## Phaeodactylum tricornutum YP_874365.1 – Rubisco expression protein (chloroplast)

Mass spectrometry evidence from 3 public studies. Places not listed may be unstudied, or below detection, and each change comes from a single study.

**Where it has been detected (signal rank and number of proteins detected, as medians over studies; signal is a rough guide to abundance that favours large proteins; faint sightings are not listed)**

cultured cells (Phaeodactylum tricornutum with Rhodophyticola sp.) — no. 89 of 4600 (1 study)
cultured cells (Phaeodactylum tricornutum with Marinobacter sp.) — no. 98 of 4300 (1 study)
cultured cells — no. 93 of 3800 (3 studies, 79 to 400)